Xenopus tropicalis tpr Nucleoprotein TPR

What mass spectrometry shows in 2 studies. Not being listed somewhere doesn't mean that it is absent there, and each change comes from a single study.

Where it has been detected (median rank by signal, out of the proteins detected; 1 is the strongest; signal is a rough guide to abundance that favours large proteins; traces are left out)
* embryo | no. 220 of 1900 (1 study)
* toe tip with claw | no. 360 of 2100 (1 study)
* toe tip | no. 810 of 2300 (1 study)

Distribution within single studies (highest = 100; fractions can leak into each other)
* toe tip with claw 100, toe tip 25, back skin 3

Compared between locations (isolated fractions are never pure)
* clawless outer toe tips vs back skin, in Xenopus tropicalis: 8.2-fold higher (n=3)
* clawed inner toe tips vs back skin, in Xenopus tropicalis: 31-fold higher (n=3)